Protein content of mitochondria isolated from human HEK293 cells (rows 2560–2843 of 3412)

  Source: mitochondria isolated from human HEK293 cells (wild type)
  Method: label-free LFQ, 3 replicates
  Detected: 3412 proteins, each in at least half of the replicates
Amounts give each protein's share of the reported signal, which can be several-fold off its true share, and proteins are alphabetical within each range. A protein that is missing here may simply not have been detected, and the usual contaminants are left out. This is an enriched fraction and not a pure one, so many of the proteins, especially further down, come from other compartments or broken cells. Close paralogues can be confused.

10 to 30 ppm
  4-aminobutyrate aminotransferase, mitochondrial (ABAT) — usual location: mitochondrion
  Mitochondrial potassium channel ATP-binding subunit (ABCB8) — usual location: mitochondrion
  ATP-binding cassette sub-family C member 5 (ABCC5) — usual location: basolateral cell membrane and Golgi
  Phosphatidylserine lipase ABHD16A (ABHD16A) — usual location: membrane
  Monoacylglycerol lipase ABHD6 (ABHD6) — usual location: late endosome membrane and lysosome
  Active breakpoint cluster region-related protein (ABR) — usual location: cell projection and dendritic spine
  Acetyl-CoA carboxylase 1 (ACACA) — usual location: cytoplasm and cytosol
  Acyl-coenzyme A thioesterase 8 (ACOT8) — usual location: peroxisome
  Acyl-CoA synthetase short-chain family member 3, mitochondrial (ACSS3) — usual location: mitochondrion
  Actin-like protein 6A (ACTL6A) — usual location: nucleus
  Adenylate cyclase type 9 (ADCY9) — usual location: cell membrane
  Beta-adducin (ADD2) — usual location: cytoplasm and cytoskeleton
  1-acyl-sn-glycerol-3-phosphate acyltransferase beta (AGPAT2) — usual location: endoplasmic reticulum
  5-aminolevulinate synthase, non-specific, mitochondrial (ALAS1) — usual location: mitochondrion
  Rabankyrin-5 (ANKFY1) — usual location: cytoplasm and endosome membrane
  AP-3 complex subunit beta-1 (AP3B1) — usual location: cytoplasmic vesicle and clathrin-coated vesicle membrane
  AP-3 complex subunit delta-1 (AP3D1) — usual location: cytoplasm and Golgi
  Gamma-secretase subunit APH-1A (APH1A) — usual location: endoplasmic reticulum and Golgi
  Apoptosis inhibitor 5 (API5) — usual location: nucleus and cytoplasm
  Apolipoprotein L2 (APOL2) — usual location: cytoplasm
  Coatomer subunit delta (ARCN1) — usual location: cytoplasm and Golgi
  ADP-ribosylation factor-like protein 13B (ARL13B) — usual location: cell projection and cilium membrane
  Actin-related protein 2/3 complex subunit 4 (ARPC4) — usual location: cytoplasm and cytoskeleton
  Arylsulfatase A (ARSA) — usual location: endoplasmic reticulum and lysosome
  Autophagy-related protein 9A (ATG9A) — usual location: preautophagosomal structure membrane and cytoplasmic vesicle
  Atlastin-1 (ATL1) — usual location: endoplasmic reticulum and Golgi
  Phospholipid-transporting ATPase IH (ATP11A) — usual location: cell membrane and early endosome
  Polyamine-transporting ATPase 13A3 (ATP13A3) — usual location: recycling endosome membrane and early endosome membrane
  V-type proton ATPase subunit D (ATP6V1D) — usual location: membrane and cytoplasmic vesicle
  Large proline-rich protein BAG6 (BAG6) — usual location: cytoplasm and cytosol
  BH3-interacting domain death agonist (BID) — usual location: cytoplasm and mitochondrion
  Flavin reductase (NADPH) (BLVRB) — usual location: cytoplasm
  BMP-2-inducible protein kinase (BMP2K) — usual location: nucleus
  BLOC-1-related complex subunit 7 (BORCS7) — usual location: lysosome
  Uncharacterized protein C15orf61 (C15orf61) — usual location: secreted
  Phospholipid transfer protein C2CD2L (C2CD2L) — usual location: endoplasmic reticulum and cell membrane
  3-oxoacyl-[acyl-carrier-protein] reductase (CBR4) — usual location: mitochondrion
  Coiled-coil and C2 domain-containing protein 1A (CC2D1A) — usual location: cytoplasm and nucleus
  Coiled-coil domain-containing protein 127 (CCDC127)
  Lymphocyte function-associated antigen 3 (CD58) — usual location: cell membrane
  Cyclin-dependent kinase 5 (CDK5) — usual location: cytoplasm and nucleus
  Protein CDV3 homolog (CDV3) — usual location: cytoplasm
  Centrosomal protein of 128 kDa (CEP128) — usual location: cytoplasm and cytoskeleton
  Centrosomal protein of 135 kDa (CEP135) — usual location: cytoplasm and cytoskeleton
  Centrosomal protein of 290 kDa (CEP290) — usual location: cytoplasm and cytoskeleton
  Centrosomal protein of 41 kDa (CEP41) — usual location: cytoplasm and cytoskeleton
  Centrosomal protein of 72 kDa (CEP72) — usual location: cytoplasm and cytoskeleton
  Charged multivesicular body protein 2a (CHMP2A) — usual location: late endosome membrane and nucleus
  Anamorsin (CIAPIN1) — usual location: cytoplasm and nucleus
  CLIP-associating protein 1 (CLASP1) — usual location: cytoplasm and cytoskeleton
  Calmin (CLMN) — usual location: membrane
  Bis(monoacylglycero)phosphate synthase CLN5 (CLN5) — usual location: lysosome and membrane
  Clusterin (CLU) — usual location: secreted and cytoplasm
  Carboxymethylenebutenolidase homolog (CMBL) — usual location: cytoplasm and cytosol
  Protein canopy homolog 4 (CNPY4) — usual location: secreted
  Cordon-bleu protein-like 1 (COBLL1)
  Collagen alpha-1(XIV) chain (COL14A1) — usual location: secreted and extracellular space
  Collagen alpha-2(IV) chain (COL4A2) — usual location: secreted and extracellular space
  Coatomer subunit beta (COPB1) — usual location: cytoplasm and Golgi
  Carboxypeptidase E (CPE) — usual location: cytoplasmic vesicle and secretory vesicle
  Copine-8 (CPNE8)
  Cellular retinoic acid-binding protein 2 (CRABP2) — usual location: cytoplasm and endoplasmic reticulum
  Carnitine O-acetyltransferase (CRAT) — usual location: endoplasmic reticulum and peroxisome
  Crk-like protein (CRKL)
  Cullin-2 (CUL2) — usual location: nucleus
  Cullin-4B (CUL4B) — usual location: cytoplasm and nucleus
  Cytochrome P450 4X1 (CYP4X1) — usual location: endoplasmic reticulum and microsome membrane
  D-2-hydroxyglutarate dehydrogenase, mitochondrial (D2HGDH) — usual location: mitochondrion
  DNA damage-binding protein 1 (DDB1) — usual location: cytoplasm and nucleus
  ATP-dependent RNA helicase DHX15 (DHX15) — usual location: nucleus and nucleolus
  Divergent protein kinase domain 1B (DIPK1B) — usual location: endoplasmic reticulum
  Protein C-mannosyl-transferase DPY19L1 (DPY19L1) — usual location: endoplasmic reticulum
  Probable rRNA-processing protein EBP2 (EBNA1BP2) — usual location: nucleus and nucleolus
  Endonuclease/exonuclease/phosphatase family domain-containing protein 1 (EEPD1)
  Protein EFR3 homolog B (EFR3B) — usual location: cell membrane and cytoplasm
  Etoposide-induced protein 2.4 homolog (EI24) — usual location: nucleus and cytoplasm
  Interferon-induced, double-stranded RNA-activated protein kinase (EIF2AK2) — usual location: cytoplasm and nucleus
  Eukaryotic translation initiation factor 3 subunit H (EIF3H) — usual location: cytoplasm
  Eukaryotic translation initiation factor 6 (EIF6) — usual location: cytoplasm and nucleus
  Echinoderm microtubule-associated protein-like 4 (EML4) — usual location: cytoplasm and cytoskeleton
  Band 4.1-like protein 5 (EPB41L5) — usual location: cytoplasm and cell junction
  Endoplasmic reticulum aminopeptidase 1 (ERAP1) — usual location: endoplasmic reticulum
  Endoplasmic reticulum lectin 1 (ERLEC1) — usual location: endoplasmic reticulum
  Steroid hormone receptor ERR1 (ESRRA) — usual location: nucleus and cytoplasm
  Exostosin-2 (EXT2) — usual location: Golgi and endoplasmic reticulum
  Constitutive coactivator of PPAR-gamma-like protein 1 (FAM120A) — usual location: cytoplasm and cell membrane
  Protein FAM234B (FAM234B) — usual location: membrane and Golgi
  Fibroblast growth factor receptor 2 (FGFR2) — usual location: cell membrane and Golgi
  Protein flightless-1 homolog (FLII) — usual location: nucleus and cytoplasm
  Fragile X messenger ribonucleoprotein 1 (FMR1) — usual location: cytoplasm and cytoplasmic ribonucleoprotein granule
  FRAS1-related extracellular matrix protein 2 (FREM2) — usual location: cell membrane
  Follistatin-related protein 1 (FSTL1) — usual location: secreted
  Ferritin light chain (FTL) — usual location: cytoplasmic vesicle and autophagosome
  Glucose-6-phosphatase 3 (G6PC3) — usual location: endoplasmic reticulum
  Glycerophosphodiester phosphodiesterase 1 (GDE1) — usual location: cell membrane and cytoplasmic vesicle membrane
  Glutamine--fructose-6-phosphate aminotransferase [isomerizing] 1 (GFPT1)
  Guanine nucleotide-binding protein-like 3 (GNL3) — usual location: nucleus and nucleolus
  Golgin subfamily A member 2 (GOLGA2) — usual location: Golgi and endoplasmic reticulum
  Vesicle transport protein GOT1B (GOLT1B) — usual location: Golgi
  Aspartate aminotransferase, cytoplasmic (GOT1) — usual location: cytoplasm
  Glycerol-3-phosphate acyltransferase 4 (GPAT4) — usual location: endoplasmic reticulum
  Gephyrin (GPHN) — usual location: postsynaptic cell membrane and cell membrane
  Golgi pH regulator A (GPR89A/GPR89B) — usual location: Golgi
  G-protein coupled receptor family C group 5 member C (GPRC5C) — usual location: cell membrane and cytoplasmic vesicle membrane
  COP9 signalosome complex subunit 1 (GPS1) — usual location: cytoplasm and nucleus
  Putative GTP-binding protein 6 (GTPBP6)
  PTB domain-containing engulfment adapter protein 1 (GULP1) — usual location: cytoplasm
  GDH/6PGL endoplasmic bifunctional protein (H6PD) — usual location: endoplasmic reticulum
  Histone deacetylase 2 (HDAC2) — usual location: nucleus and cytoplasm
  Hepatoma-derived growth factor (HDGF) — usual location: nucleus and cytoplasm
  Alpha-internexin (INA)
  Inverted formin-2 (INF2) — usual location: cytoplasm and perinuclear region
  Importin-7 (IPO7) — usual location: cytoplasm and nucleus
  Kinesin-like protein KIF13B (KIF13B) — usual location: cytoplasm and cytoskeleton
  Kin of IRRE-like protein 1 (KIRREL1) — usual location: cell membrane
  Kinesin light chain 4 (KLC4) — usual location: cytoplasm and cytoskeleton
  Importin subunit alpha-4 (KPNA3) — usual location: cytoplasm and nucleus
  Glutathione S-transferase LANCL1 (LANCL1) — usual location: cytoplasm and cell membrane
  Inner nuclear membrane protein Man1 (LEMD3) — usual location: nucleus
  LIM and calponin homology domains-containing protein 1 (LIMCH1) — usual location: cytoplasm and cytoskeleton
  VIP36-like protein (LMAN2L) — usual location: endoplasmic reticulum and Golgi
  Lipoma-preferred partner (LPP) — usual location: nucleus and cytoplasm
  Leucine-rich repeat and calponin homology domain-containing protein 1 (LRCH1) — usual location: cytoplasm
  Leucine-rich repeat-containing protein 40 (LRRC40)
  Leucine-rich repeat-containing protein 57 (LRRC57) — usual location: membrane
  Protein LSM12 (LSM12) — usual location: cytoplasm
  Ensconsin (MAP7) — usual location: cytoplasm and perinuclear region
  MAP7 domain-containing protein 3 (MAP7D3) — usual location: cytoplasm and cytoskeleton
  Serine/threonine-protein kinase MARK2 (MARK2) — usual location: cell membrane and cytoplasm
  Mediator of DNA damage checkpoint protein 1 (MDC1) — usual location: nucleus and chromosome
  Methionine aminopeptidase 1 (METAP1) — usual location: cytoplasm
  Lactadherin (MFGE8) — usual location: membrane and secreted
  E3 ubiquitin-protein ligase Midline-1 (MID1) — usual location: cytoplasm and cytoskeleton
  Small ribosomal subunit protein bS18m (MRPS18C) — usual location: mitochondrion
  Transcription termination factor 1, mitochondrial (MTERF1) — usual location: mitochondrion
  Transcription termination factor 2, mitochondrial (MTERF2) — usual location: mitochondrion
  Transcription termination factor 3, mitochondrial (MTERF3) — usual location: mitochondrion
  Mitochondrial fission regulator 1 (MTFR1) — usual location: mitochondrion
  N-alpha-acetyltransferase 50 (NAA50) — usual location: cytoplasm and nucleus
  Neogenin (NEO1) — usual location: cell membrane
  Nidogen-2 (NID2) — usual location: secreted and extracellular space
  Nucleoside diphosphate kinase 6 (NME6)
  BOS complex subunit NOMO2 (NOMO2/NOMO3) — usual location: endoplasmic reticulum
  Nucleolar protein 56 (NOP56) — usual location: nucleus and nucleolus
  Nucleolar protein 58 (NOP58) — usual location: nucleus and nucleolus
  Neurogenic locus notch homolog protein 1 (NOTCH1) — usual location: cell membrane and late endosome membrane
  NSFL1 cofactor p47 (NSFL1C) — usual location: nucleus and Golgi
  Oxidized purine nucleoside triphosphate hydrolase (NUDT1) — usual location: cytoplasm and cytosol
  FMR1-interacting protein NUFIP2 (NUFIP2) — usual location: nucleus and cytoplasm
  Nuclear transport factor 2 (NUTF2) — usual location: cytoplasm and cytosol
  Inositol polyphosphate 5-phosphatase OCRL (OCRL) — usual location: cytoplasmic vesicle and phagosome membrane
  Outer dense fiber protein 2 (ODF2) — usual location: cytoplasm and cytoskeleton
  Protein odr-4 homolog (ODR4) — usual location: membrane
  Serine/threonine-protein kinase OSR1 (OXSR1) — usual location: cytoplasm
  PALM2-AKAP2 fusion protein (PALM2AKAP2) — usual location: apical cell membrane
  InaD-like protein (PATJ) — usual location: cell junction and tight junction
  Pre-B-cell leukemia transcription factor-interacting protein 1 (PBXIP1) — usual location: cytoplasm and cytoskeleton
  [Pyruvate dehydrogenase [acetyl-transferring]]-phosphatase 1, mitochondrial (PDP1) — usual location: mitochondrion
  Peroxisomal ATPase PEX6 (PEX6) — usual location: cytoplasm and cytosol
  Prefoldin subunit 4 (PFDN4) — usual location: nucleus and cytoplasm
  ATP-dependent 6-phosphofructokinase, liver type (PFKL) — usual location: cytoplasm
  Phosphatidylinositol 4-phosphate 3-kinase C2 domain-containing subunit alpha (PIK3C2A) — usual location: cell membrane and cytoplasmic vesicle
  Phosphatidylinositol 3-kinase regulatory subunit gamma (PIK3R3)
  Pleckstrin homology domain-containing family A member 5 (PLEKHA5) — usual location: cytoplasm
  Pyridoxal phosphate homeostasis protein (PLPBP)
  Phospholipid phosphatase 3 (PLPP3) — usual location: cell membrane and basolateral cell membrane
  Patatin-like phospholipase domain-containing protein 6 (PNPLA6) — usual location: endoplasmic reticulum
  Amidophosphoribosyltransferase (PPAT)
  Protein phosphatase 1 regulatory subunit 12C (PPP1R12C) — usual location: cytoplasm and cytoskeleton
  cAMP-dependent protein kinase type II-beta regulatory subunit (PRKAR2B) — usual location: cytoplasm and cell membrane
  Protein PRR14L (PRR14L)
  Proteasome subunit alpha type-4 (PSMA4) — usual location: cytoplasm and nucleus
  Paraspeckle component 1 (PSPC1) — usual location: nucleus and nucleolus
  Phosphoserine phosphatase (PSPH) — usual location: cytoplasm and cytosol
  Pentatricopeptide repeat-containing protein 2, mitochondrial (PTCD2) — usual location: mitochondrion
  Prostaglandin reductase 3 (PTGR3) — usual location: peroxisome
  Tyrosine-protein phosphatase non-receptor type 3 (PTPN3) — usual location: cell membrane and cytoplasm
  Ras-related protein Rab-27A (RAB27A) — usual location: membrane and melanosome
  Ras-related protein Rab-7L1 (RAB29) — usual location: cell membrane and cytoplasm
  Ras-related protein Rab-6B (RAB6B) — usual location: Golgi and endoplasmic reticulum
  RNA-binding protein 12 (RBM12) — usual location: nucleus
  RNA-binding protein 4 (RBM4/RBM4B) — usual location: nucleus and nucleolus
  RNA-binding motif, single-stranded-interacting protein 1 (RBMS1/RBMS3) — usual location: nucleus
  Receptor expression-enhancing protein 2 (REEP2) — usual location: membrane
  E3 ubiquitin-protein ligase RNF5 (RNF5) — usual location: cell membrane and mitochondrion
  Aminopeptidase B (RNPEP) — usual location: secreted
  RNA-binding protein with serine-rich domain 1 (RNPS1) — usual location: nucleus and cytoplasm
  Roundabout homolog 1 (ROBO1) — usual location: cell membrane and cell projection
  Protein S100-A11 (S100A11) — usual location: cytoplasm and nucleus
  Suppressor APC domain-containing protein 2 (SAPCD2) — usual location: cytoplasm and nucleus
  SAP domain-containing ribonucleoprotein (SARNP) — usual location: nucleus
  Sec1 family domain-containing protein 2 (SCFD2)
  Succinate dehydrogenase assembly factor 2, mitochondrial (SDHAF2) — usual location: mitochondrion
  SEC23-interacting protein (SEC23IP) — usual location: cytoplasmic vesicle and copii-coated vesicle membrane
  Nucleoporin SEH1 (SEH1L) — usual location: chromosome and centromere
  Splicing factor 3B subunit 3 (SF3B3) — usual location: nucleus
  Endophilin-B2 (SH3GLB2) — usual location: cytoplasm
  Sialate O-acetylesterase (SIAE) — usual location: lysosome and cytoplasm
  Signal-induced proliferation-associated 1-like protein 3 (SIPA1L3) — usual location: apical cell membrane
  Superkiller complex protein 2 (SKIC2) — usual location: nucleus and cytoplasm
  Superkiller complex protein 8 (SKIC8) — usual location: nucleus and cytoplasm
  Solute carrier family 12 member 7 (SLC12A7) — usual location: cell membrane
  Solute carrier family 25 member 16 (SLC25A16) — usual location: mitochondrion
  Peroxisomal membrane protein PMP34 (SLC25A17) — usual location: cytoplasm and peroxisome
  Long-chain fatty acid transport protein 3 (SLC27A3) — usual location: mitochondrion
  Acetyl-coenzyme A transporter 1 (SLC33A1) — usual location: endoplasmic reticulum
  Solute carrier family 35 member F2 (SLC35F2) — usual location: membrane
  Choline transporter-like protein 2 (SLC44A2) — usual location: cell membrane and mitochondrion
  SWI/SNF complex subunit SMARCC1 (SMARCC1) — usual location: nucleus and cytoplasm
  Sphingomyelin phosphodiesterase 2 (SMPD2) — usual location: cell membrane
  U1 small nuclear ribonucleoprotein 70 kDa (SNRNP70) — usual location: nucleus and nucleoplasm
  U1 small nuclear ribonucleoprotein A (SNRPA) — usual location: nucleus
  U2 small nuclear ribonucleoprotein A' (SNRPA1) — usual location: nucleus
  Small nuclear ribonucleoprotein G (SNRPG/SNRPGP15) — usual location: cytoplasm and cytosol
  Sorting nexin-1 (SNX1) — usual location: endosome membrane and Golgi
  Protein spinster homolog 1 (SPNS1) — usual location: lysosome and mitochondrion
  Serine/arginine-rich splicing factor 5 (SRSF5) — usual location: nucleus
  Syntaxin-16 (STX16) — usual location: Golgi and cytoplasm
  FACT complex subunit SPT16 (SUPT16H) — usual location: nucleus and chromosome
  Transaldolase (TALDO1) — usual location: nucleus and cytoplasm
  TAR DNA-binding protein 43 (TARDBP) — usual location: nucleus and cytoplasm
  Ribosome quality control complex subunit TCF25 (TCF25) — usual location: nucleus and cytoplasm
  Nucleolysin TIAR (TIAL1) — usual location: nucleus and cytoplasm
  Mitochondrial import inner membrane translocase subunit Tim10 B (TIMM10B) — usual location: mitochondrion
  Transmembrane protein 222 (TMEM222) — usual location: membrane and cell projection
  Membralin (TMEM259) — usual location: endoplasmic reticulum
  Transmembrane protein 59 (TMEM59) — usual location: late endosome membrane and lysosome
  Mechanosensitive cation channel TMEM63B (TMEM63B) — usual location: cell membrane and endoplasmic reticulum
  DNA topoisomerase 3-alpha (TOP3A) — usual location: mitochondrion
  Torsin-1B (TOR1B) — usual location: endoplasmic reticulum and nucleus
  Tumor protein p53-inducible protein 11 (TP53I11) — usual location: membrane
  Tumor protein D54 (TPD52L2)
  Taperin (TPRN) — usual location: cell projection and stereocilium
  Trafficking protein particle complex subunit 3 (TRAPPC3) — usual location: Golgi and endoplasmic reticulum
  Pachytene checkpoint protein 2 homolog (TRIP13)
  tRNA (guanine(37)-N(1))-methyltransferase (TRMT5) — usual location: mitochondrion and nucleus
  Tetratricopeptide repeat protein 7B (TTC7B) — usual location: cytoplasm and cytosol
  Titin (TTN) — usual location: cytoplasm and nucleus
  Ubiquitin-conjugating enzyme E2 D2 (UBE2D2/UBE2D3)
  Ubiquitin-conjugating enzyme E2 E1 (UBE2E1) — usual location: nucleus
  Ubiquitin-conjugating enzyme E2 J1 (UBE2J1) — usual location: endoplasmic reticulum
  Ubiquitin recognition factor in ER-associated degradation protein 1 (UFD1) — usual location: nucleus and cytoplasm
  E3 ubiquitin-protein ligase UHRF1 (UHRF1) — usual location: nucleus
  UL16-binding protein 3 (ULBP3) — usual location: cell membrane
  Protein unc-45 homolog A (UNC45A) — usual location: cytoplasm and perinuclear region
  Uracil-DNA glycosylase (UNG) — usual location: mitochondrion and nucleus
  General vesicular transport factor p115 (USO1) — usual location: cytoplasm and cytosol
  Spermatogenesis-defective protein 39 homolog (VIPAS39) — usual location: cytoplasm and cytoplasmic vesicle
  Vacuolar ATPase assembly protein VMA22 (VMA22) — usual location: endosome and lysosome
  WD repeat-containing protein 48 (WDR48) — usual location: nucleus and cytoplasm
  Methylosome protein WDR77 (WDR77) — usual location: nucleus and cytoplasm
  Wolframin (WFS1) — usual location: endoplasmic reticulum and cytoplasmic vesicle
  Serine/threonine-protein kinase WNK1 (WNK1) — usual location: cytoplasm and nucleus
  Xyloside xylosyltransferase 1 (XXYLT1) — usual location: endoplasmic reticulum
  Synaptobrevin homolog YKT6 (YKT6) — usual location: cytoplasm and cytosol
  3'-5' RNA helicase YTHDC2 (YTHDC2) — usual location: cytoplasm and perinuclear region
  Palmitoyltransferase ZDHHC18 (ZDHHC18) — usual location: Golgi
  Zinc finger protein 30 homolog (ZFP30/ZNF829/ZNF461/…) — usual location: nucleus
  Zinc finger protein 431 (ZNF431) — usual location: nucleus
  E3 ubiquitin-protein ligase ZNF598 (ZNF598) — usual location: cytoplasm and cytosol

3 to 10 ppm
  Type-1 angiotensin II receptor-associated protein (AGTRAP) — usual location: endoplasmic reticulum and Golgi
  Activating signal cointegrator 1 complex subunit 3 (ASCC3) — usual location: nucleus and cytoplasm
  Copper-transporting ATPase 1 (ATP7A) — usual location: Golgi and cell membrane
  Biogenesis of lysosome-related organelles complex 1 subunit 1 (BLOC1S1) — usual location: mitochondrion and cytoplasm
  Transcription factor BTF3 homolog 4 (BTF3L4)
  Bystin (BYSL) — usual location: cytoplasm and nucleus
  Hexokinase-2 (HK2) — usual location: mitochondrion and cytoplasm
  Serine/threonine-protein kinase LMTK2 (LMTK2) — usual location: membrane
  Leucine-rich repeat and calponin homology domain-containing protein 4 (LRCH4) — usual location: cell membrane
  Luc7-like protein 3 (LUC7L3) — usual location: nucleus
  S-adenosylmethionine synthase isoform type-2 (MAT2A)
  DNA replication licensing factor MCM3 (MCM3) — usual location: nucleus and chromosome
  N-alpha-acetyltransferase 15, NatA auxiliary subunit (NAA15) — usual location: cytoplasm and nucleus
  Optic atrophy 3 protein (OPA3) — usual location: mitochondrion
  26S proteasome regulatory subunit 4 (PSMC1) — usual location: cytoplasm and nucleus
  Queuine tRNA-ribosyltransferase accessory subunit 2 (QTRT2) — usual location: cytoplasm and mitochondrion
  Splicing factor 1 (SF1) — usual location: nucleus
  Sepiapterin reductase (SPR) — usual location: cytoplasm
  Sorcin (SRI) — usual location: cytoplasm and sarcoplasmic reticulum membrane
  Trans-Golgi network integral membrane protein 2 (TGOLN2) — usual location: cell membrane and Golgi
  Transmembrane protein 242 (TMEM242) — usual location: mitochondrion
  Tumor protein D53 (TPD52L1)
  Thymidylate synthase (TYMS) — usual location: nucleus and cytoplasm
  Tryptophan--tRNA ligase, cytoplasmic (WARS1) — usual location: cytoplasm